== Mitochondrial import inner membrane translocase subunit TIM13 (TIM13) in Saccharomyces cerevisiae ==

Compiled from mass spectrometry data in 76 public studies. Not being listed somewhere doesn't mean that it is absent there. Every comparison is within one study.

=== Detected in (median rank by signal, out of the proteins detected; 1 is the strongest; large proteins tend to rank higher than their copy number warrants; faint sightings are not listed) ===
* colonies: no. 460 of 2500 (1 study)
* cultured cells: no. 1000 of 3300 (65 studies, middle half 750 to 1500)
* meiotic cells: no. 1000 of 2600 (1 study)

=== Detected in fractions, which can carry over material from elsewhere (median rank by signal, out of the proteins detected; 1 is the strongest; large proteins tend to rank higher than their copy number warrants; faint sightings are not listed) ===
* cultured cells, mitochondria: no. 190 of 2900 (4 studies, 140 to 310)
* cultured cells, 3,000 g pellet: no. 500 of 3900 (1 study)
* cultured cells, nucleus: no. 470 of 3300 (1 study)
* cultured cells, 1,000 g pellet: no. 520 of 3900 (1 study)
* cultured cells, vacuoles: no. 540 of 2100 (1 study)
* cultured cells, soluble fraction: no. 640 of 2700 (1 study)

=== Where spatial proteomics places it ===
* mitochondrion: yeast cells

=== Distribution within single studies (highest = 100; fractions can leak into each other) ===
* fractions of cultured cells: 3,000 g pellet 100, 1,000 g pellet 96, 6,000 g pellet 22, cytosol 6, down to 24,000 g pellet 1

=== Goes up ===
* Saccharomyces cerevisiae cells | 42 °C for 60 min vs 25 °C, Hsf1-depleted Msn2/4-deleted cells | 1.5x (n=3)
* clarified lysate of Saccharomyces cerevisiae BY4742 cells from log-phase culture | desiccated and rehydrated soluble fraction vs total lysate | 2.1x (n=3)
* Saccharomyces cerevisiae cells | ethanol vs glucose as carbon source, wild type | 2.1x (n=4)

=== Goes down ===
* Saccharomyces cerevisiae cells | 37 °C for 60 min vs 25 °C, wild type | 2x (n=3)
* whole-cell homogenate of Saccharomyces cerevisiae (strain SSY122) cells grown in SCD medium | 8 mM DTT (2 h) vs untreated | 2.2x (n=3)

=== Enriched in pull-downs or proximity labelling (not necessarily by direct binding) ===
* streptavidin pull-downs of biotinylated proteins from isolated mitochondria of Saccharomyces cerevisiae | intermembrane space APEX vs no APEX, wild type | quantified only in WT IMS-APEX (n=4)

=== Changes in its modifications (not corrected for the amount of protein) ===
* S4 phosphorylation (P53299): Saccharomyces cerevisiae cells grown in synthetic dextrose complete medium | rapamycin for 1 h vs untreated, in npr1 deletion cells | 1.8x lower (n=3)